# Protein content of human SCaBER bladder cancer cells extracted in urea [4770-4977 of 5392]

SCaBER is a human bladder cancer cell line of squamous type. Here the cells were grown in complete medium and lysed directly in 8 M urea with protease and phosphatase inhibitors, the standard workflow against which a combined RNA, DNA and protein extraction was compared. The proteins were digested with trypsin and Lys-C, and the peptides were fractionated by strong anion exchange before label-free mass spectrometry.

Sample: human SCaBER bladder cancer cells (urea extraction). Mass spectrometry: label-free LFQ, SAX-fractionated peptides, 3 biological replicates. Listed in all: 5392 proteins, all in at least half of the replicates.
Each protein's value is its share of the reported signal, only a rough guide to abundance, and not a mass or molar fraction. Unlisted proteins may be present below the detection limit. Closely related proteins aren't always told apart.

NUDCD2 (NudC domain-containing protein 2): 2.9 ppm; MPG (DNA-3-methyladenine glycosylase): 2.9 ppm; ANO10 (Anoctamin-10): 2.9 ppm; MTBP (Mdm2-binding protein): 2.9 ppm; RAC2 (Ras-related C3 botulinum toxin substrate 2): 2.9 ppm; ING1 (Inhibitor of growth protein 1): 2.9 ppm; KIF15 (Kinesin-like protein KIF15): 2.9 ppm; TRAPPC12 (Trafficking protein particle complex subunit 12): 2.9 ppm; TMEM9B (Transmembrane protein 9B): 2.9 ppm; INPP5B (Type II inositol 1,4,5-trisphosphate 5-phosphatase): 2.9 ppm.
CYCS (Cytochrome c): 2.9 ppm; HROB (Homologous recombination OB-fold protein): 2.9 ppm; ZHX3 (Zinc fingers and homeoboxes protein 3): 2.9 ppm; EXOSC1 (Exosome complex component CSL4): 2.9 ppm; HLCS (Biotin--protein ligase): 2.9 ppm; ANAPC2 (Anaphase-promoting complex subunit 2): 2.9 ppm; NECAP1 (Adaptin ear-binding coat-associated protein 1): 2.9 ppm; DGKD (Diacylglycerol kinase delta): 2.9 ppm; MORF4L1 (Mortality factor 4-like protein 1): 2.9 ppm; SPRTN (DNA-dependent metalloprotease SPRTN): 2.9 ppm.
GGNBP2 (Gametogenetin-binding protein 2): 2.9 ppm; CC2D1B (Coiled-coil and C2 domain-containing protein 1B): 2.9 ppm; XRCC3 (DNA repair protein XRCC3): 2.9 ppm; DPH7 (Diphthine methyltransferase): 2.9 ppm; ERCC5 (DNA excision repair protein ERCC-5): 2.9 ppm; NDUFS4 (NADH dehydrogenase [ubiquinone] iron-sulfur protein 4, mitochondrial): 2.9 ppm; MST1R (Macrophage-stimulating protein receptor): 2.9 ppm; TNFSF9 (Tumor necrosis factor ligand superfamily member 9): 2.9 ppm; P3H4 (Endoplasmic reticulum protein SC65): 2.9 ppm; UGT8 (2-hydroxyacylsphingosine 1-beta-galactosyltransferase): 2.9 ppm.
ACP6 (Lysophosphatidic acid phosphatase type 6): 2.8 ppm; FKBP5 (Peptidyl-prolyl cis-trans isomerase FKBP5): 2.8 ppm; POGLUT3 (Protein O-glucosyltransferase 3): 2.8 ppm; SH3PXD2A (SH3 and PX domain-containing protein 2A): 2.8 ppm; NSD3 (Histone-lysine N-methyltransferase NSD3): 2.8 ppm; SERPINB8 (Serpin B8): 2.8 ppm; NADK2 (NAD kinase 2, mitochondrial): 2.8 ppm; PMVK (Phosphomevalonate kinase): 2.8 ppm; CPNE2 (Copine-2): 2.8 ppm; SH3PXD2B (SH3 and PX domain-containing protein 2B): 2.8 ppm.
PARP12 (Protein mono-ADP-ribosyltransferase PARP12): 2.8 ppm; H1-2 (Histone H1.2): 2.8 ppm; DCUN1D5 (DCN1-like protein 5): 2.8 ppm; CTTNBP2NL (CTTNBP2 N-terminal-like protein): 2.8 ppm; MAU2 (MAU2 chromatid cohesion factor homolog): 2.8 ppm; SERINC1 (Serine incorporator 1): 2.8 ppm; E2F3 (Transcription factor E2F3): 2.8 ppm; MKRN1 (E3 ubiquitin-protein ligase makorin-1): 2.8 ppm; C1R (Complement C1r subcomponent): 2.8 ppm; TCF20 (Transcription factor 20): 2.8 ppm.
GDPGP1 (GDP-D-glucose phosphorylase 1): 2.8 ppm; CASC3 (Protein CASC3): 2.8 ppm; RNF34 (E3 ubiquitin-protein ligase RNF34): 2.8 ppm; CCNT2 (Cyclin-T2): 2.8 ppm; INO80 (Chromatin-remodeling ATPase INO80): 2.8 ppm; MLF2 (Myeloid leukemia factor 2): 2.7 ppm; IFT52 (Intraflagellar transport protein 52 homolog): 2.7 ppm; ARL6 (ADP-ribosylation factor-like protein 6): 2.7 ppm; ICE1 (Little elongation complex subunit 1): 2.7 ppm; TAOK2 (Serine/threonine-protein kinase TAO2): 2.7 ppm.
TINAGL1 (Tubulointerstitial nephritis antigen-like): 2.7 ppm; TRPT1 (tRNA 2'-phosphotransferase 1): 2.7 ppm; PSMF1 (Proteasome inhibitor PI31 subunit): 2.7 ppm; CEBPG (CCAAT/enhancer-binding protein gamma): 2.7 ppm; TCAF2 (TRPM8 channel-associated factor 2): 2.7 ppm; PLEKHF2 (Pleckstrin homology domain-containing family F member 2): 2.7 ppm; ANTXR1 (Anthrax toxin receptor 1): 2.7 ppm; BBOF1 (Basal body-orientation factor 1): 2.7 ppm; ZBTB8OS (Protein archease): 2.7 ppm; INPP5A (Inositol polyphosphate-5-phosphatase A): 2.7 ppm.
MRPL42 (Large ribosomal subunit protein mL42): 2.6 ppm; EHD3 (EH domain-containing protein 3): 2.6 ppm; PYCR1 (Pyrroline-5-carboxylate reductase 1, mitochondrial): 2.6 ppm; SUPT20H (Transcription factor SPT20 homolog): 2.6 ppm; NPHP4 (Nephrocystin-4): 2.6 ppm; ZBTB11 (Zinc finger and BTB domain-containing protein 11): 2.6 ppm; TBCC (Tubulin-specific chaperone C): 2.6 ppm; SLC25A32 (Solute carrier family 25 member 32): 2.6 ppm; DNASE2 (Deoxyribonuclease-2-alpha): 2.6 ppm; NGLY1 (Peptide-N(4)-(N-acetyl-beta-glucosaminyl)asparagine amidase): 2.6 ppm.
HMGA1 (High mobility group protein HMG-I/HMG-Y): 2.6 ppm; DDX49 (Probable ATP-dependent RNA helicase DDX49): 2.6 ppm; GMIP (GEM-interacting protein): 2.6 ppm; NDUFB5 (NADH dehydrogenase [ubiquinone] 1 beta subcomplex subunit 5, mitochondrial): 2.6 ppm; CASKIN2 (Caskin-2): 2.6 ppm; NCOA6 (Nuclear receptor coactivator 6): 2.6 ppm; TYK2 (Non-receptor tyrosine-protein kinase TYK2): 2.6 ppm; POLR2L (DNA-directed RNA polymerases I, II, and III subunit RPABC5): 2.6 ppm; GBP2 (Guanylate-binding protein 2): 2.6 ppm; FAAP100 (Fanconi anemia core complex-associated protein 100): 2.6 ppm.
ADCK1 (AarF domain-containing protein kinase 1): 2.6 ppm; ALDH1L2 (Mitochondrial 10-formyltetrahydrofolate dehydrogenase): 2.6 ppm; PARP2 (Poly [ADP-ribose] polymerase 2): 2.6 ppm; CCDC22 (Coiled-coil domain-containing protein 22): 2.6 ppm; SDCCAG8 (Serologically defined colon cancer antigen 8): 2.6 ppm; ABRAXAS2 (BRISC complex subunit Abraxas 2): 2.6 ppm; ESS2 (Splicing factor ESS-2 homolog): 2.6 ppm; ANKRD16 (Ankyrin repeat domain-containing protein 16): 2.6 ppm; LSM1 (U6 snRNA-associated Sm-like protein LSm1): 2.6 ppm; VSNL1 (Visinin-like protein 1): 2.6 ppm.
AIM2 (Interferon-inducible protein AIM2): 2.5 ppm; POGLUT2 (Protein O-glucosyltransferase 2): 2.5 ppm; TMEM68 (DGAT1/2-independent enzyme synthesizing storage lipids): 2.5 ppm; MCUR1 (Mitochondrial calcium uniporter regulator 1): 2.5 ppm; FOXM1 (Forkhead box protein M1): 2.5 ppm; OBSCN (Obscurin): 2.5 ppm; ZBED1 (E3 SUMO-protein ligase ZBED1): 2.5 ppm; SOAT1 (Sterol O-acyltransferase 1): 2.5 ppm; TPD52L1 (Tumor protein D53): 2.5 ppm; FUOM (Fucose mutarotase): 2.5 ppm.
ARVCF (Splicing regulator ARVCF): 2.5 ppm; MROH1 (Maestro heat-like repeat-containing protein family member 1): 2.5 ppm; MAN2C1 (Alpha-mannosidase 2C1): 2.5 ppm; CLPTM1 (Putative lipid scramblase CLPTM1): 2.5 ppm; RALGAPA1 (Ral GTPase-activating protein subunit alpha-1): 2.5 ppm; PAK1 (Serine/threonine-protein kinase PAK 1): 2.5 ppm; UBE2E2/UBE2E1 (Ubiquitin-conjugating enzyme E2 E2): 2.5 ppm; LOXL4 (Lysyl oxidase homolog 4): 2.5 ppm; KIF20B (Kinesin-like protein KIF20B): 2.5 ppm; UNC119B (Protein unc-119 homolog B): 2.5 ppm.
UBE2J2 (Ubiquitin-conjugating enzyme E2 J2): 2.5 ppm; GLCE (D-glucuronyl C5-epimerase): 2.5 ppm; TDRD7 (Tudor domain-containing protein 7): 2.5 ppm; ZNF292 (Zinc finger protein 292): 2.5 ppm; FTSJ1 (tRNA (cytidine(32)/guanosine(34)-2'-O)-methyltransferase): 2.5 ppm; H1-10 (Histone H1.10): 2.4 ppm; EEF1AKMT2 (EEF1A lysine methyltransferase 2): 2.4 ppm; TICAM1 (TIR domain-containing adapter molecule 1): 2.4 ppm; NFIB (Nuclear factor 1 B-type): 2.4 ppm; FBXW11 (F-box/WD repeat-containing protein 11): 2.4 ppm.
BOLA1 (BolA-like protein 1): 2.4 ppm; NOM1 (Nucleolar MIF4G domain-containing protein 1): 2.4 ppm; WDR62 (WD repeat-containing protein 62): 2.4 ppm; MUC16 (Mucin-16): 2.4 ppm; SYNJ1 (Synaptojanin-1): 2.4 ppm; TRIM44 (Tripartite motif-containing protein 44): 2.4 ppm; IPO13 (Importin-13): 2.4 ppm; KLF16 (Krueppel-like factor 16): 2.4 ppm; TEAD1 (Transcriptional enhancer factor TEF-1): 2.4 ppm; USP4 (Ubiquitin carboxyl-terminal hydrolase 4): 2.4 ppm.
ULK1 (Serine/threonine-protein kinase ULK1): 2.4 ppm; SMAD5/SMAD1 (Mothers against decapentaplegic homolog 5): 2.4 ppm; SLC4A2 (Anion exchange protein 2): 2.4 ppm; C14orf119 (Uncharacterized protein C14orf119): 2.4 ppm; MCM8 (DNA helicase MCM8): 2.4 ppm; AP1S1 (AP-1 complex subunit sigma-1A): 2.4 ppm; MTMR14 (Phosphatidylinositol-3,5-bisphosphate 3-phosphatase MTMR14): 2.4 ppm; HIVEP1 (Zinc finger protein 40): 2.4 ppm; AXL (Tyrosine-protein kinase receptor UFO): 2.4 ppm; SLC7A11 (Cystine/glutamate transporter): 2.4 ppm.
EGLN1 (Egl nine homolog 1): 2.3 ppm; FYTTD1 (UAP56-interacting factor): 2.3 ppm; COQ8A (Atypical kinase COQ8A, mitochondrial): 2.3 ppm; ENTPD5 (Nucleoside diphosphate phosphatase ENTPD5): 2.3 ppm; RAD51B (DNA repair protein RAD51 homolog 2): 2.3 ppm; TRIML2 (Probable E3 ubiquitin-protein ligase TRIML2): 2.3 ppm; SLC12A6 (Solute carrier family 12 member 6): 2.3 ppm; CLINT1 (Clathrin interactor 1): 2.3 ppm; HAUS3 (HAUS augmin-like complex subunit 3): 2.3 ppm; INCENP (Inner centromere protein): 2.3 ppm.
METTL2A/METTL2B (tRNA N(3)-cytidine methyltransferase METTL2A): 2.3 ppm; SAAL1 (Protein SAAL1): 2.3 ppm; PAK6 (Serine/threonine-protein kinase PAK 6): 2.3 ppm; MPRIP (Myosin phosphatase Rho-interacting protein): 2.3 ppm; FOSL2 (Fos-related antigen 2): 2.3 ppm; CLEC16A (Protein CLEC16A): 2.3 ppm; DENND4C (DENN domain-containing protein 4C): 2.3 ppm; TIA1 (Cytotoxic granule associated RNA binding protein TIA1): 2.3 ppm; WWC1 (Protein KIBRA): 2.3 ppm; PSME3IP1 (PSME3-interacting protein): 2.3 ppm.
TICRR (Treslin): 2.3 ppm; FAM50B (Protein FAM50B): 2.3 ppm; TPM1 (Tropomyosin alpha-1 chain): 2.3 ppm; PBXIP1 (Pre-B-cell leukemia transcription factor-interacting protein 1): 2.3 ppm; POLR1G (DNA-directed RNA polymerase I subunit RPA34): 2.3 ppm; UBXN6 (UBX domain-containing protein 6): 2.3 ppm; DENND3 (DENN domain-containing protein 3): 2.2 ppm; RNF10 (E3 ubiquitin-protein ligase RNF10): 2.2 ppm; C8orf82 (UPF0598 protein C8orf82): 2.2 ppm; OSTC (Oligosaccharyltransferase complex subunit OSTC): 2.2 ppm.
PPP6R2 (Serine/threonine-protein phosphatase 6 regulatory subunit 2): 2.2 ppm; MIS18BP1 (Mis18-binding protein 1): 2.2 ppm; BBS1 (BBSome complex member BBS1): 2.2 ppm; SLC25A44 (Solute carrier family 25 member 44): 2.2 ppm; ZNF316 (Zinc finger protein 316): 2.2 ppm; PIEZO1 (Piezo-type mechanosensitive ion channel component 1): 2.2 ppm; RAB3B (Ras-related protein Rab-3B): 2.2 ppm; CEP43 (Centrosomal protein 43): 2.2 ppm; DENND4B (DENN domain-containing protein 4B): 2.2 ppm; ALAS1 (5-aminolevulinate synthase, non-specific, mitochondrial): 2.2 ppm.
NEXN (Nexilin): 2.2 ppm; CCNY (Cyclin-Y): 2.2 ppm; DDB2 (DNA damage-binding protein 2): 2.2 ppm; ELOVL1 (Very long chain fatty acid elongase 1): 2.2 ppm; PSMD9 (26S proteasome non-ATPase regulatory subunit 9): 2.2 ppm; MBD1 (Methyl-CpG-binding domain protein 1): 2.2 ppm; WDR89 (WD repeat-containing protein 89): 2.1 ppm; SF3B5 (Splicing factor 3B subunit 5): 2.1 ppm; TK2 (Thymidine kinase 2, mitochondrial): 2.1 ppm; SERINC3 (Serine incorporator 3): 2.1 ppm.
ADSS1 (Adenylosuccinate synthetase isozyme 1): 2.1 ppm; CENPB (Major centromere autoantigen B): 2.1 ppm; NKTR (NK-tumor recognition protein): 2.1 ppm; NABP2 (SOSS complex subunit B1): 2.1 ppm; ERBB2 (Receptor tyrosine-protein kinase erbB-2): 2.1 ppm; CNTNAP3/CNTNAP3B (Contactin-associated protein-like 3): 2.1 ppm; FEM1C (Protein fem-1 homolog C): 2.1 ppm; WDTC1 (WD and tetratricopeptide repeats protein 1): 2.1 ppm.